PPP2CB (Serine/threonine-protein phosphatase 2A catalytic subunit beta isoform), Bos taurus

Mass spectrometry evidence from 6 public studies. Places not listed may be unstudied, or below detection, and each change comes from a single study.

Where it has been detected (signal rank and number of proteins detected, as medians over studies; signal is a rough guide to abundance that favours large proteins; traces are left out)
- arcuate nucleus  rank 590 of 4300 (1 study)
- soft palate epithelial cells (Bos taurus with Foot-and-mouth disease virus)  rank 470 of 2400 (1 study)
- rumen epithelium  rank 600 of 3000 (1 study)
- kidney  rank 1600 of 5200 (1 study)
- endometrial epithelial cells  rank 910 of 1700 (1 study)
- blastocyst  rank 1200 of 2300 (1 study)